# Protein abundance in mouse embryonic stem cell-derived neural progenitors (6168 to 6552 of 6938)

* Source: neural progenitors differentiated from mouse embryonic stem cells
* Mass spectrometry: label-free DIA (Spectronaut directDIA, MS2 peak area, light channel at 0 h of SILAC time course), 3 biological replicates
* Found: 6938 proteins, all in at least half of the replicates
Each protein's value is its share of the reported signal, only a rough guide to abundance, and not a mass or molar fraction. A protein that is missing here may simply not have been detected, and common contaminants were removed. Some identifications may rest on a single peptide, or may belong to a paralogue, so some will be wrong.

gene	protein id	name	share (ppm)	detected in
Mtss2	Q6P9S0	Protein MTSS 2	5.9	3/3
Bche	Q03311	Cholinesterase	5.9	2/3
Trmt13	Q8BYH3	tRNA:m(4)X modification enzyme TRM13 homolog	5.9	3/3
Slc25a46	Q9CQS4	Mitochondrial outer membrane protein SLC25A46	5.9	3/3
Lrp6	O88572	Low-density lipoprotein receptor-related protein 6	5.9	3/3
Pick1	Q62083	PRKCA-binding protein	5.9	3/3
Znf423	Q80TS5	Zinc finger protein 423	5.9	3/3
Tbc1d10b	Q8BHL3	TBC1 domain family member 10B	5.9	3/3
Slc6a6	O35316	Sodium- and chloride-dependent taurine transporter	5.9	3/3
Dph3	Q8K0W9	Diphthamide biosynthesis protein 3	5.9	2/3
Mif4gd	Q3UBZ5	MIF4G domain-containing protein	5.8	3/3
Rxra	P28700	Retinoic acid receptor RXR-alpha	5.8	3/3
Smtn	Q921U8	Smoothelin	5.8	3/3
Rpp25	Q91WE3	Ribonuclease P protein subunit p25	5.8	3/3
Qrsl1	Q9CZN8	Glutamyl-tRNA(Gln) amidotransferase subunit A, mitochondrial	5.8	3/3
Map4k3	Q99JP0	Mitogen-activated protein kinase kinase kinase kinase 3	5.8	3/3
Hhip	Q7TN16	Hedgehog-interacting protein	5.8	3/3
Lmbrd1	Q8K0B2	Lysosomal cobalamin transport escort protein LMBD1	5.8	3/3
Gpc6	Q9R087	Glypican-6	5.8	3/3
Lpl	P11152	Lipoprotein lipase	5.8	3/3
Samtor	Q8BXK4	S-adenosylmethionine sensor upstream of mTORC1	5.8	3/3
Arl10	Q9QXJ4	ADP-ribosylation factor-like protein 10	5.8	3/3
Creld1	Q91XD7	Protein disulfide isomerase Creld1	5.8	3/3
Rassf8	Q8CJ96	Ras association domain-containing protein 8	5.8	3/3
Wdr19	Q3UGF1	WD repeat-containing protein 19	5.8	3/3
Bex4	Q9CWT2	Protein BEX4	5.7	3/3
Cfap410	Q8C6G1	Cilia- and flagella-associated protein 410	5.7	3/3
Prkab1	Q9R078	5'-AMP-activated protein kinase subunit beta-1	5.7	3/3
Rchy1	Q9CR50	RING finger and CHY zinc finger domain-containing protein 1	5.7	3/3
Map7d2	A2AG50	MAP7 domain-containing protein 2	5.7	3/3
Atp11b	Q6DFW5	Phospholipid-transporting ATPase IF	5.7	3/3
Dync2i2	Q5U4F6	Cytoplasmic dynein 2 intermediate chain 2	5.7	3/3
Gpr89	Q8BS95	Golgi pH regulator	5.7	2/3
Wdr41	Q3UDP0	WD repeat-containing protein 41	5.7	3/3
Pdpn	Q62011	Podoplanin	5.7	3/3
Mlxip	Q2VPU4	MLX-interacting protein	5.7	3/3
Pdpr	Q7TSQ8	Pyruvate dehydrogenase phosphatase regulatory subunit, mitochondrial	5.7	3/3
Enpp4	Q8BTJ4	Bis(5'-adenosyl)-triphosphatase enpp4	5.7	3/3
Fahd1	Q8R0F8	Oxaloacetate tautomerase FAHD1, mitochondrial	5.7	2/3
Phka2	Q8BWJ3	Phosphorylase b kinase regulatory subunit alpha, liver isoform	5.7	3/3
Pias1	O88907	E3 SUMO-protein ligase PIAS1	5.7	3/3
Mex3d	Q3UE17	RNA-binding protein MEX3D	5.7	3/3
Zbed3	Q9D0L1	Zinc finger BED domain-containing protein 3	5.7	3/3
Phospho2	Q9D9M5	Pyridoxal phosphate phosphatase PHOSPHO2	5.6	2/3
Sowahc	Q8C0J6	Ankyrin repeat domain-containing protein SOWAHC	5.6	3/3
Znf518b	B2RRE4	Zinc finger protein 518B	5.6	3/3
Myd88	P22366	Myeloid differentiation primary response protein MyD88	5.6	3/3
Cep76	Q0VEJ0	Centrosomal protein of 76 kDa	5.6	2/3
Klhl25	Q8R2P1	Kelch-like protein 25	5.6	3/3
Slc46a1	Q6PEM8	Proton-coupled folate transporter	5.6	3/3
Pex16	Q91XC9	Peroxisomal membrane protein PEX16	5.6	3/3
Trafd1	Q3UDK1	TRAF-type zinc finger domain-containing protein 1	5.6	3/3
Aspm	Q8CJ27	Abnormal spindle-like microcephaly-associated protein homolog	5.6	3/3
Lrrc8c	Q8R502	Volume-regulated anion channel subunit LRRC8C	5.6	3/3
Cep170b	Q80U49	Centrosomal protein of 170 kDa protein B	5.6	3/3
Cnep1r1	Q3UJ81	Nuclear envelope phosphatase-regulatory subunit 1	5.6	3/3
Cend1	Q9JKC6	Cell cycle exit and neuronal differentiation protein 1	5.6	3/3
Cdr2l	A2A6T1	Cerebellar degeneration-related protein 2-like	5.6	2/3
Wdr54	Q9R0D8	WD repeat-containing protein 54	5.5	3/3
Hectd3	Q3U487	E3 ubiquitin-protein ligase HECTD3	5.5	3/3
Cst3	P21460	Cystatin-C	5.5	3/3
Arl5b	Q9D4P0	ADP-ribosylation factor-like protein 5B	5.5	3/3
Trim26	Q99PN3	Tripartite motif-containing protein 26	5.5	3/3
Glce	Q9EPS3	D-glucuronyl C5-epimerase	5.5	3/3
Gdap2	Q9DBL2	Ganglioside-induced differentiation-associated protein 2	5.5	3/3
Id3	P41133	DNA-binding protein inhibitor ID-3	5.5	3/3
Med13	Q5SWW4	Mediator of RNA polymerase II transcription subunit 13	5.5	3/3
Mb21d2	Q8C525	Nucleotidyltransferase MB21D2	5.5	3/3
Tm2d2	Q8R0I4	TM2 domain-containing protein 2	5.5	2/3
Mtres1	Q9CQF4	Mitochondrial transcription rescue factor 1	5.5	3/3
Wdr81	Q5ND34	WD repeat-containing protein 81	5.5	3/3
Kdelr1/Kdelr2	Q99JH8	ER lumen protein-retaining receptor 1	5.5	3/3
Reep3	Q99KK1	Receptor expression-enhancing protein 3	5.5	2/3
Mul1	Q8VCM5	Mitochondrial ubiquitin ligase activator of NFKB 1	5.5	3/3
Alkbh2	Q6P6J4	DNA oxidative demethylase ALKBH2	5.5	2/3
Crcp	O35427	DNA-directed RNA polymerase III subunit RPC9	5.4	2/3
Ilvbl	Q8BU33	2-hydroxyacyl-CoA lyase 2	5.4	2/3
Pttg1	Q9CQJ7	Securin	5.4	3/3
Slc25a25	A2ASZ8	Mitochondrial adenyl nucleotide antiporter SLC25A25	5.4	3/3
Fbn1	Q61554	Fibrillin-1	5.4	3/3
Gps2	Q921N8	G protein pathway suppressor 2	5.4	3/3
Klhl11	Q8CE33	Kelch-like protein 11	5.4	2/3
Pars2	Q8CFI5	Probable proline--tRNA ligase, mitochondrial	5.4	3/3
Pcgf1	Q8R023	Polycomb group RING finger protein 1	5.4	2/3
R3hcc1l	Q8BJM3	Coiled-coil domain-containing protein R3HCC1L	5.4	2/3
Mtfr1	Q99MB2	Mitochondrial fission regulator 1	5.4	3/3
Ckap2l	Q7TS74	Cytoskeleton-associated protein 2-like	5.4	3/3
Pptc7	Q6NVE9	Protein phosphatase PTC7 homolog	5.4	3/3
Usp45	Q8K387	Ubiquitin carboxyl-terminal hydrolase 45	5.4	3/3
Rmnd1	Q8CI78	Required for meiotic nuclear division protein 1 homolog	5.4	3/3
Dtnbp1	Q91WZ8	Dysbindin	5.4	3/3
Uvssa	Q9D479	UV-stimulated scaffold protein A	5.4	3/3
Tmem59	Q9QY73	Transmembrane protein 59	5.4	3/3
Tpgs1	Q99MS8	Tubulin polyglutamylase complex subunit 1	5.3	2/3
Mindy1	Q76LS9	Ubiquitin carboxyl-terminal hydrolase MINDY-1	5.3	3/3
Arhgef18	Q6P9R4	Rho guanine nucleotide exchange factor 18	5.3	3/3
Usp30	Q3UN04	Ubiquitin carboxyl-terminal hydrolase 30	5.3	3/3
Fign	Q9ERZ6	Fidgetin	5.3	2/3
Kyat1	Q8BTY1	Kynurenine--oxoglutarate transaminase 1	5.3	3/3
Abraxas1	Q8BPZ8	BRCA1-A complex subunit Abraxas 1	5.3	3/3
Mnx1	Q9QZW9	Motor neuron and pancreas homeobox protein 1	5.3	3/3
Map3k1	P53349	Mitogen-activated protein kinase kinase kinase 1	5.3	3/3
Znf521	Q6KAS7	Zinc finger protein 521	5.3	3/3
Znf703	P0CL69	Zinc finger protein 703	5.3	3/3
Ttc33	Q9D6K7	Tetratricopeptide repeat protein 33	5.3	3/3
Jmjd8	Q3TA59	JmjC domain-containing protein 8	5.3	3/3
Endov	Q8C9A2	Endonuclease V	5.3	3/3
Mgat2	Q921V5	Alpha-1,6-mannosyl-glycoprotein 2-beta-N-acetylglucosaminyltransferase	5.3	3/3
Rspry1	Q8BVR6	RING finger and SPRY domain-containing protein 1	5.3	3/3
Tomm40l	Q9CZR3	Mitochondrial import receptor subunit TOM40B	5.3	3/3
Plxdc2	Q9DC11	Plexin domain-containing protein 2	5.3	3/3
Zfp809	G3X9G7	Zinc finger protein 809	5.3	3/3
Pwwp2a	Q69Z61	PWWP domain-containing protein 2A	5.3	2/3
Tmeff1	Q6PFE7	Tomoregulin-1	5.2	3/3
Fzd3	Q61086	Frizzled-3	5.2	3/3
Ccm2	Q8K2Y9	Cerebral cavernous malformations protein 2 homolog	5.2	2/3
Diaph3	Q9Z207	Protein diaphanous homolog 3	5.2	3/3
Man2a2	Q8BRK9	Alpha-mannosidase 2x	5.2	3/3
Tmem175	Q9CXY1	Endosomal/lysosomal proton channel TMEM175	5.2	3/3
Mief1	Q8BGV8	Mitochondrial dynamics protein MID51	5.2	3/3
Acsl6	Q91WC3	Long-chain-fatty-acid--CoA ligase 6	5.2	3/3
Znf503	Q7TMA2	Zinc finger protein 503	5.2	3/3
Sipa1l1	Q8C0T5	Signal-induced proliferation-associated 1-like protein 1	5.2	3/3
Snx33	Q4VAA7	Sorting nexin-33	5.2	3/3
Slc33a1	Q99J27	Acetyl-coenzyme A transporter 1	5.2	3/3
Epb41l4a	P52963	Band 4.1-like protein 4A	5.2	3/3
Klhdc10	Q6PAR0	Kelch domain-containing protein 10	5.2	3/3
Tfpt	Q3U1J1	TCF3 fusion partner homolog	5.2	3/3
Vcpkmt	Q8C436	Protein N-lysine methyltransferase METTL21D	5.2	3/3
Aggf1	Q7TN31	Angiogenic factor with G patch and FHA domains 1	5.1	3/3
Robo2	Q7TPD3	Roundabout homolog 2	5.1	3/3
Tatdn3	Q3U1C6	Putative deoxyribonuclease TATDN3	5.1	3/3
Rapgef2	Q8CHG7	Rap guanine nucleotide exchange factor 2	5.1	3/3
Srrd	Q8K2M3	SRR1-like protein	5.1	3/3
Ndufa1	O35683	NADH dehydrogenase [ubiquinone] 1 alpha subcomplex subunit 1	5.1	2/3
Fbh1	Q8K2I9	F-box DNA helicase 1	5.1	3/3
Prkab2	Q6PAM0	5'-AMP-activated protein kinase subunit beta-2	5.1	3/3
Ston2	Q8BZ60	Stonin-2	5.1	3/3
Jarid2	Q62315	Protein Jumonji	5.1	3/3
Slc25a17	O70579	Peroxisomal membrane protein PMP34	5.1	2/3
Gmcl1	Q920G9	Germ cell-less protein-like 1	5.1	3/3
Jmjd7	P0C872	Bifunctional peptidase and (3S)-lysyl hydroxylase Jmjd7	5.1	3/3
Maml1	Q6T264	Mastermind-like protein 1	5.1	2/3
Arhgap19	Q8BRH3	Rho GTPase-activating protein 19	5.1	3/3
Hyal2	O35632	Hyaluronidase-2	5.1	3/3
Recql4	Q75NR7	ATP-dependent DNA helicase Q4	5.1	3/3
Itgb1bp1	O35671	Integrin beta-1-binding protein 1	5.1	2/3
Ralgapa2	A3KGS3	Ral GTPase-activating protein subunit alpha-2	5	3/3
Brms1l	Q3U1T3	Breast cancer metastasis-suppressor 1-like protein	5	3/3
Ttc8	Q8VD72	Tetratricopeptide repeat protein 8	5	3/3
Zfp57	Q8C6P8	Zinc finger protein 57	5	3/3
Clic6	Q8BHB9	Chloride intracellular channel protein 6	5	3/3
Notch3	Q61982	Neurogenic locus notch homolog protein 3	5	2/3
Zzef1	Q5SSH7	Zinc finger ZZ-type and EF-hand domain-containing protein 1	5	3/3
Cbfa2t2	O70374	Protein CBFA2T2	5	3/3
Rusf1	Q91W34	RUS family member 1	5	3/3
Fbxo11	Q7TPD1	F-box only protein 11	5	3/3
Pja1	O55176	E3 ubiquitin-protein ligase Praja-1	5	3/3
Pla2g6	P97819	85/88 kDa calcium-independent phospholipase A2	5	3/3
Fgd4	Q91ZT5	FYVE, RhoGEF and PH domain-containing protein 4	5	3/3
Zkscan1	Q8BGS3	Zinc finger protein with KRAB and SCAN domains 1	5	3/3
Fbxo45	Q8K3B1	F-box/SPRY domain-containing protein 1	5	3/3
Znf580	Q9DB38	Zinc finger protein 580	5	3/3
Svip	Q3UZP4	Small VCP/p97-interacting protein	4.9	3/3
Wdr20	Q9D5R2	WD repeat-containing protein 20	4.9	3/3
Xiap	Q60989	E3 ubiquitin-protein ligase XIAP	4.9	3/3
Plxna4	Q80UG2	Plexin-A4	4.9	2/3
Slc44a1	Q6X893	Choline transporter-like protein 1	4.9	3/3
Sac3d1	A6H687	SAC3 domain-containing protein 1	4.9	3/3
Tm7sf2	Q71KT5	Delta(14)-sterol reductase TM7SF2	4.9	2/3
Phf12	Q5SPL2	PHD finger protein 12	4.9	3/3
Fkbpl	O35450	FK506-binding protein-like	4.9	3/3
Nr2c1	Q505F1	Nuclear receptor subfamily 2 group C member 1	4.9	3/3
Ccny	Q8BGU5	Cyclin-Y	4.9	2/3
Ttc39c	Q8VE09	Tetratricopeptide repeat protein 39C	4.9	3/3
Tstd2	Q3U269	Thiosulfate sulfurtransferase/rhodanese-like domain-containing protein 2	4.9	3/3
Srgap3	Q812A2	SLIT-ROBO Rho GTPase-activating protein 3	4.9	3/3
Ttc7b	E9Q6P5	Tetratricopeptide repeat protein 7B	4.9	3/3
Gprasp2	Q8BUY8	G-protein coupled receptor-associated sorting protein 2	4.9	3/3
Nprl3	Q8VIJ8	GATOR1 complex protein NPRL3	4.9	3/3
Sorbs1	Q62417	Sorbin and SH3 domain-containing protein 1	4.8	3/3
Polg	P54099	DNA polymerase subunit gamma-1	4.8	3/3
Kat2a	Q9JHD2	Histone acetyltransferase KAT2A	4.8	3/3
Fmnl3	Q6ZPF4	Formin-like protein 3	4.8	3/3
Trappc6a	Q78XR0	Trafficking protein particle complex subunit 6A	4.8	3/3
Ap5m1	Q8BJ63	AP-5 complex subunit mu-1	4.8	2/3
Asxl2	Q8BZ32	Putative Polycomb group protein ASXL2	4.8	3/3
Nf2	P46662	Merlin	4.8	3/3
Oxld1	Q9CR10	Oxidoreductase-like domain-containing protein 1	4.8	2/3
Pan3	Q640Q5	PAN2-PAN3 deadenylation complex subunit Pan3	4.8	2/3
Dync2h1	Q45VK7	Cytoplasmic dynein 2 heavy chain 1	4.8	3/3
Zfp62	Q8C827	Zinc finger protein 62	4.7	3/3
Eogt	Q8BYW9	EGF domain-specific O-linked N-acetylglucosamine transferase	4.7	2/3
Ctif	Q6PEE2	CBP80/20-dependent translation initiation factor	4.7	3/3
Wdr13	Q91V09	WD repeat-containing protein 13	4.7	3/3
Zfyve1	Q810J8	Zinc finger FYVE domain-containing protein 1	4.7	3/3
Smpd1	Q04519	Sphingomyelin phosphodiesterase	4.7	2/3
Lig4	Q8BTF7	DNA ligase 4	4.7	3/3
Gpam	Q61586	Glycerol-3-phosphate acyltransferase 1, mitochondrial	4.7	2/3
Cplx2	P84086	Complexin-2	4.7	3/3
Tex9	Q9D845	Testis-expressed protein 9	4.7	3/3
Ralgapa1	Q6GYP7	Ral GTPase-activating protein subunit alpha-1	4.7	3/3
Tmem254	P0DN89	Transmembrane protein 254	4.7	2/3
Ptprk	P35822	Receptor-type tyrosine-protein phosphatase kappa	4.7	3/3
Ccdc90b	Q8C3X2	Coiled-coil domain-containing protein 90B, mitochondrial	4.7	3/3
Antxr2	Q6DFX2	Anthrax toxin receptor 2	4.6	3/3
Ksr1	Q61097	Kinase suppressor of Ras 1	4.6	2/3
Wrap53	Q8VC51	Telomerase Cajal body protein 1	4.6	2/3
Dmac2	Q9D7K5	Distal membrane-arm assembly complex protein 2	4.6	2/3
Znf652	Q5DU09	Zinc finger protein 652	4.6	3/3
Marf1	Q8BJ34	Meiosis regulator and mRNA stability factor 1	4.6	3/3
Phka1	P18826	Phosphorylase b kinase regulatory subunit alpha, skeletal muscle isoform	4.6	2/3
Ttl	P38585	Tubulin--tyrosine ligase	4.6	3/3
Acox3	Q9EPL9	Peroxisomal acyl-coenzyme A oxidase 3	4.6	3/3
Fam20b	Q8VCS3	Glycosaminoglycan xylosylkinase	4.6	3/3
Cep135	Q6P5D4	Centrosomal protein of 135 kDa	4.6	3/3
Tnip1	Q9WUU8	TNFAIP3-interacting protein 1	4.6	3/3
Sdk2	Q6V4S5	Protein sidekick-2	4.6	3/3
Sepsecs	Q6P6M7	O-phosphoseryl-tRNA(Sec) selenium transferase	4.6	2/3
Zcchc17	Q9ESX4	Zinc finger CCHC domain-containing protein 17	4.6	3/3
Ap4b1	Q9WV76	AP-4 complex subunit beta-1	4.6	3/3
Zeb1	Q64318	Zinc finger E-box-binding homeobox 1	4.5	3/3
Trim44	Q9QXA7	Tripartite motif-containing protein 44	4.5	3/3
Fhip2a	Q8CDM8	FHF complex subunit HOOK interacting protein 2A	4.5	3/3
Znf787	Q8BIF9	Zinc finger protein 787	4.5	3/3
App	P12023	Amyloid-beta precursor protein	4.5	3/3
Phf2	Q9WTU0	Lysine-specific demethylase PHF2	4.5	3/3
Fibp	Q9JI19	Acidic fibroblast growth factor intracellular-binding protein	4.5	3/3
Greb1	Q3UHK3	Protein GREB1	4.5	3/3
Atrip	Q8BMG1	ATR-interacting protein	4.5	3/3
Rnf187	Q8BFX1	E3 ubiquitin-protein ligase RNF187	4.5	3/3
Glcci1	Q8K3I9	Glucocorticoid-induced transcript 1 protein	4.5	2/3
Cebpg	P53568	CCAAT/enhancer-binding protein gamma	4.5	3/3
Dock9	Q8BIK4	Dedicator of cytokinesis protein 9	4.5	3/3
Mdm1	Q9D067	Nuclear protein MDM1	4.5	2/3
Tnrc6c	Q3UHC0	Trinucleotide repeat-containing gene 6C protein	4.5	3/3
Znf148	Q61624	Zinc finger protein 148	4.5	3/3
Rnf34	Q99KR6	E3 ubiquitin-protein ligase RNF34	4.4	3/3
Ccdc77	Q9CZH8	Coiled-coil domain-containing protein 77	4.4	3/3
Cep95	Q8BVV7	Centrosomal protein of 95 kDa	4.4	2/3
Ikbip	Q9DBZ1	Inhibitor of nuclear factor kappa-B kinase-interacting protein	4.4	3/3
Pik3ca	P42337	Phosphatidylinositol 4,5-bisphosphate 3-kinase catalytic subunit alpha isoform	4.4	2/3
Tbc1d25	A1A5B6	TBC1 domain family member 25	4.4	2/3
Hace1	Q3U0D9	E3 ubiquitin-protein ligase HACE1	4.4	3/3
Tspan9	Q8BJU2	Tetraspanin-9	4.4	2/3
Snx10	Q9CWT3	Sorting nexin-10	4.4	2/3
Kalrn	A2CG49	Kalirin	4.4	3/3
Hsf1	P38532	Heat shock factor protein 1	4.4	3/3
Mettl8	A2AUU0	tRNA N(3)-cytidine methyltransferase METTL8, mitochondrial	4.4	3/3
Zmym3	Q9JLM4	Zinc finger MYM-type protein 3	4.4	3/3
Acvr2b	P27040	Activin receptor type-2B	4.4	3/3
Gtpbp10	Q8K013	GTP-binding protein 10	4.4	3/3
Tceal8	Q9CZY2	Transcription elongation factor A protein-like 8	4.4	3/3
Plppr1	Q8BFZ2	Phospholipid phosphatase-related protein type 1	4.3	2/3
Znf740	Q6NZQ6	Zinc finger protein 740	4.3	3/3
Dxo	O70348	Decapping and exoribonuclease protein	4.3	3/3
Nudt8	Q9CR24	Mitochondrial coenzyme A diphosphatase NUDT8	4.3	2/3
Ret	P35546	Proto-oncogene tyrosine-protein kinase receptor Ret	4.3	3/3
Saraf	Q8R3Q0	Store-operated calcium entry-associated regulatory factor	4.3	3/3
Gen1	Q8BMI4	Flap endonuclease GEN homolog 1	4.3	2/3
Gas2l3	Q3UWW6	GAS2-like protein 3	4.3	3/3
Pacrgl	Q9D3X5	PACRG-like protein	4.3	2/3
Cldn3	Q9Z0G9	Claudin-3	4.3	3/3
B4galt4	Q9JJ04	Beta-1,4-galactosyltransferase 4	4.3	3/3
Efnb3	O35393	Ephrin-B3	4.3	2/3
Rreb1	Q3UH06	Ras-responsive element-binding protein 1	4.3	3/3
Tapt1	Q4VBD2	Transmembrane anterior posterior transformation protein 1	4.3	3/3
Lrrc1	Q80VQ1	Leucine-rich repeat-containing protein 1	4.3	3/3
Akr1b8	P45377	Aldose reductase-related protein 2	4.2	2/3
Tor2a	Q8R1J9	Torsin-2A	4.2	2/3
Ly6h	Q9WUC3	Lymphocyte antigen 6H	4.2	3/3
Otub2	Q9CQX0	Ubiquitin thioesterase OTUB2	4.2	2/3
Pik3r2	O08908	Phosphatidylinositol 3-kinase regulatory subunit beta	4.2	3/3
Dennd1a	Q8K382	DENN domain-containing protein 1A	4.2	3/3
Slc25a14	Q9Z2B2	Brain mitochondrial carrier protein 1	4.2	3/3
Ptprg	Q05909	Receptor-type tyrosine-protein phosphatase gamma	4.2	3/3
Grtp1	Q9D3N8	Growth hormone-regulated TBC protein 1	4.2	3/3
Nfatc3	P97305	Nuclear factor of activated T-cells, cytoplasmic 3	4.2	2/3
Fam110a	Q8R184	Protein FAM110A	4.2	3/3
Rad1	Q9QWZ1	Cell cycle checkpoint protein RAD1	4.2	3/3
Camk1	Q91YS8	Calcium/calmodulin-dependent protein kinase type 1	4.2	3/3
Pomt1	Q8R2R1	Protein O-mannosyl-transferase 1	4.2	2/3
Slc15a4	Q91W98	Solute carrier family 15 member 4	4.2	3/3
Znf800	Q0VEE6	Zinc finger protein 800	4.2	3/3
Epc1	Q8C9X6	Enhancer of polycomb homolog 1	4.1	3/3
Pi4k2b	Q8CBQ5	Phosphatidylinositol 4-kinase type 2-beta	4.1	2/3
Slc12a5	Q91V14	Solute carrier family 12 member 5	4.1	2/3
Tysnd1	Q9DBA6	Peroxisomal leader peptide-processing protease	4.1	3/3
Epha4	Q03137	Ephrin type-A receptor 4	4.1	3/3
Selenom	Q8VHC3	Selenoprotein M	4.1	2/3
Fem1c	Q8CEF1	Protein fem-1 homolog C	4.1	2/3
Znf654	Q9DAU9	Zinc finger protein 654	4.1	2/3
Asap1	Q9QWY8	Arf-GAP with SH3 domain, ANK repeat and PH domain-containing protein 1	4.1	3/3
C9orf72	Q6DFW0	Guanine nucleotide exchange factor C9orf72 homolog	4.1	3/3
Tmem168	Q91VX9	Transmembrane protein 168	4.1	2/3
Gjc1	P28229	Gap junction gamma-1 protein	4.1	2/3
Mapk11	Q9WUI1	Mitogen-activated protein kinase 11	4.1	3/3
Wnk2	Q3UH66	Serine/threonine-protein kinase WNK2	4	3/3
Lmtk2	Q3TYD6	Serine/threonine-protein kinase LMTK2	4	3/3
Tcp11l1	Q8BTG3	T-complex protein 11-like protein 1	4	2/3
Depdc7	Q91WS7	DEP domain-containing protein 7	4	2/3
Brwd1	Q921C3	Bromodomain and WD repeat-containing protein 1	4	3/3
Sh3kbp1	Q8R550	SH3 domain-containing kinase-binding protein 1	4	3/3
Narf	Q9CYQ7	Nuclear prelamin A recognition factor	4	3/3
N4bp3	Q8C7U1	NEDD4-binding protein 3	4	3/3
Atp11a	P98197	Phospholipid-transporting ATPase IH	4	3/3
Fam120c	Q8C3F2	Constitutive coactivator of PPAR-gamma-like protein 2	4	3/3
Snx11	Q91WL6	Sorting nexin-11	4	2/3
Peli1	Q8C669	E3 ubiquitin-protein ligase pellino homolog 1	4	2/3
Kirrel1	Q80W68	Kin of IRRE-like protein 1	4	3/3
Arhgap32	Q811P8	Rho GTPase-activating protein 32	4	3/3
Calcoco1	Q8CGU1	Calcium-binding and coiled-coil domain-containing protein 1	4	3/3
Ofd1	Q80Z25	Centriole and centriolar satellite protein OFD1	4	3/3
Abca2	P41234	ATP-binding cassette sub-family A member 2	4	2/3
Tdrp	Q8C5P7	Testis development-related protein	3.9	3/3
Sphk2	Q9JIA7	Sphingosine kinase 2	3.9	2/3
Usp33	Q8R5K2	Ubiquitin carboxyl-terminal hydrolase 33	3.9	2/3
Fzr1	Q9R1K5	Fizzy-related protein homolog	3.9	3/3
Slc30a1	Q60738	Proton-coupled zinc antiporter SLC30A1	3.9	3/3
Tmem65	Q4VAE3	Transmembrane protein 65	3.9	3/3
Ift122	Q6NWV3	Intraflagellar transport protein 122 homolog	3.9	3/3
Stard4	Q99JV5	StAR-related lipid transfer protein 4	3.9	2/3
Epc2	Q8C0I4	Enhancer of polycomb homolog 2	3.9	3/3
Arhgap11a	Q80Y19	Rho GTPase-activating protein 11A	3.9	3/3
Traf7	Q922B6	E3 ubiquitin-protein ligase TRAF7	3.9	3/3
Rangrf	Q9JIB0	Ran guanine nucleotide release factor	3.9	2/3
Dip2a	Q8BWT5	Disco-interacting protein 2 homolog A	3.9	2/3
Tubgcp5	Q8BKN5	Gamma-tubulin complex component 5	3.9	3/3
Fbrs	Q8R089	Probable fibrosin-1	3.9	2/3
Rc3h1	Q4VGL6	Roquin-1	3.8	3/3
Loxl2	P58022	Lysyl oxidase homolog 2	3.8	3/3
Bmpr1a	P36895	Bone morphogenetic protein receptor type-1A	3.8	3/3
Mrpl51	Q9CPY1	Large ribosomal subunit protein mL51	3.8	2/3
Magi3	Q9EQJ9	Membrane-associated guanylate kinase, WW and PDZ domain-containing protein 3	3.8	3/3
Kctd10	Q922M3	BTB/POZ domain-containing adapter for CUL3-mediated RhoA degradation protein 3	3.8	3/3
Cdc7	Q9Z0H0	Cell division cycle 7-related protein kinase	3.8	3/3
Pomgnt2	Q8BW41	Protein O-linked-mannose beta-1,4-N-acetylglucosaminyltransferase 2	3.8	3/3
Gdap1l1	Q8VE33	Ganglioside-induced differentiation-associated protein 1-like 1	3.8	3/3
Cnnm4	Q69ZF7	Metal transporter CNNM4	3.8	3/3
Slc25a16	Q8C0K5	Solute carrier family 25 member 16	3.8	2/3
Gpat4	Q8K2C8	Glycerol-3-phosphate acyltransferase 4	3.8	3/3
Kctd3	Q8BFX3	BTB/POZ domain-containing protein KCTD3	3.8	3/3
Sox5/Sox6	P35710	Transcription factor SOX-5	3.8	3/3
Ap4e1	Q80V94	AP-4 complex subunit epsilon-1	3.8	3/3
Gmnn	O88513	Geminin	3.8	3/3
Zdhhc5	Q8VDZ4	Palmitoyltransferase ZDHHC5	3.8	2/3
Maz	P56671	Myc-associated zinc finger protein	3.8	3/3
Rad54b	Q6PFE3	DNA repair and recombination protein RAD54B	3.7	3/3
Cenpi	Q8K1K4	Centromere protein I	3.7	3/3
Snx7	Q9CY18	Sorting nexin-7	3.7	3/3
Cenpx	Q8C4X1	Centromere protein X	3.7	2/3
Mvb12b	Q6KAU4	Multivesicular body subunit 12B	3.7	3/3
Usp37	Q8C0R0	Ubiquitin carboxyl-terminal hydrolase 37	3.7	3/3
Fam185a	Q7TPD2	Protein FAM185A	3.7	3/3
Rmi1	Q9D4G9	RecQ-mediated genome instability protein 1	3.7	3/3
Mterf3	Q8R3J4	Transcription termination factor 3, mitochondrial	3.6	3/3
Esrra	O08580	Steroid hormone receptor ERR1	3.6	2/3
Tgfbrap1	Q3UR70	Transforming growth factor-beta receptor-associated protein 1	3.6	3/3
Abat	P61922	4-aminobutyrate aminotransferase, mitochondrial	3.6	3/3
Ikzf5	Q8BU00	Zinc finger protein Pegasus	3.6	3/3
Akt3	Q9WUA6	RAC-gamma serine/threonine-protein kinase	3.6	2/3
Tex264	E9Q137	Testis-expressed protein 264 homolog	3.6	3/3
Znf354c	Q571J5	Zinc finger protein 354C	3.6	2/3
Dlg5	E9Q9R9	Disks large homolog 5	3.6	3/3
Ccdc14	Q8K2J4	Coiled-coil domain-containing protein 14	3.6	3/3
S100a11	P50543	Protein S100-A11	3.6	3/3
Atg13	Q91YI1	Autophagy-related protein 13	3.6	3/3
Abhd6	Q8R2Y0	Monoacylglycerol lipase ABHD6	3.6	3/3
Cbx6	Q9DBY5	Chromobox protein homolog 6	3.6	3/3
Hltf	Q6PCN7	Helicase-like transcription factor	3.6	3/3
Sulf1	Q8K007	Extracellular sulfatase Sulf-1	3.6	3/3
Abhd5	Q9DBL9	1-acylglycerol-3-phosphate O-acyltransferase ABHD5	3.6	2/3
Gas8	Q60779	Dynein regulatory complex subunit 4	3.6	3/3
Mus81	Q91ZJ0	Structure-specific endonuclease subunit MUS81	3.6	2/3
Ndor1	A2AI05	NADPH-dependent diflavin oxidoreductase 1	3.6	2/3
Dennd2a	Q8C4S8	DENN domain-containing protein 2A	3.5	2/3
Rnf168	Q80XJ2	E3 ubiquitin-protein ligase RNF168	3.5	3/3
Tmem259	Q8CIV2	Membralin	3.5	3/3
Tmem67	Q8BR76	Meckelin	3.5	3/3
Hexim2	Q3TVI4	Protein HEXIM2	3.5	3/3
Nphp3	Q7TNH6	Nephrocystin-3	3.5	3/3
Uba52	P62984	Ubiquitin-ribosomal protein eL40 fusion protein	3.5	3/3
Csnk1g2	Q8BVP5	Casein kinase I isoform gamma-2	3.5	2/3
Fmn2	Q9JL04	Formin-2	3.5	3/3
Dis3l	Q8C0S1	DIS3-like exonuclease 1	3.5	3/3